CWC15 (Uncharacterized protein), Gallus gallus

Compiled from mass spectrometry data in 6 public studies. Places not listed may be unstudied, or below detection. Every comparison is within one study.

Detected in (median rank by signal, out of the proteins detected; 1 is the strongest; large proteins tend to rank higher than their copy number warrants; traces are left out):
- chondrogenic micromass culture: rank 1200 of 5900 (1 study)
- DT40 cells: rank 2000 of 6100 (1 study)
- midbrain: rank 2300 of 5800 (1 study)
- brain: rank 3100 of 6300 (1 study)

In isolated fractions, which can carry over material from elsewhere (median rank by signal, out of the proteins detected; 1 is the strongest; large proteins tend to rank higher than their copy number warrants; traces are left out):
- DT40 cells, chromatin: rank 82 of 4200 (1 study)

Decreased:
- day 15 vs day 1 of chondrogenic culture [chondrogenic micromass cultures from chicken embryonic limb bud chondroprogenitor cells]: 2.5× (n=3)
- day 6 vs day 1 of chondrogenic culture [chondrogenic micromass cultures from chicken embryonic limb bud chondroprogenitor cells]: 4× (n=3)

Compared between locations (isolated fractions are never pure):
- migrasomes (collagen) vs cell body [Gallus gallus embryo cells]: 2.8× lower (n=3)
- migrasomes (trypsin) vs cell body [Gallus gallus embryo cells]: 3.3× lower (n=2)